Title: Pseudomonas aeruginosa PA2541 – Probable CDP-alcohol phosphatidyltransferase [Q9I0U3]

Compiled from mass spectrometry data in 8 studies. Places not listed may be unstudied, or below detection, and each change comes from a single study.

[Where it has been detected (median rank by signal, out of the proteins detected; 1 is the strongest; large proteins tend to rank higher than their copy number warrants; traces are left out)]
• cultured cells (Pseudomonas aeruginosa with Pseudomonas phage WCHPA-P1) | #1200 of 3400 (1 study)
• cultured cells | #1800 of 3500 (6 studies, 420 to 2500)
• cultured cells (Pseudomonas aeruginosa with Pseudomonas phage phiKZ) | #1800 of 3000 (2 studies, 1600 to 2000)

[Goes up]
• Pseudomonas aeruginosa clinical isolate LESB58 grown in cation-adjusted Mueller-Hinton broth; carbenicillin (4 h) vs untreated 4 h control: 2.2x (n=4)

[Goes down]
• Pseudomonas aeruginosa cultured in LB medium to early stationary phase; oxaborole-resistant mutant 11 vs wild type: 1.7x (n=4)